# Paracoccidioides brasiliensis PADG_12426 (1,4-alpha-glucan-branching enzyme)

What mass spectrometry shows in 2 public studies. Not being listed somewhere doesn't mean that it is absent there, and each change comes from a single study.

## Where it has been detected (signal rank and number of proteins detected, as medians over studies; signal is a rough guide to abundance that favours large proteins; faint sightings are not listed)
• yeast cells [rank 280 of 1200 (1 study)]
• cultured cells [rank 700 of 1800 (1 study)]

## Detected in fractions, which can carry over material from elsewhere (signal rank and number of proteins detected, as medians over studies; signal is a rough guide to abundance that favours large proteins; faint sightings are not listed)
• cultured cells, extracellular vesicles [rank 110 of 660 (1 study)]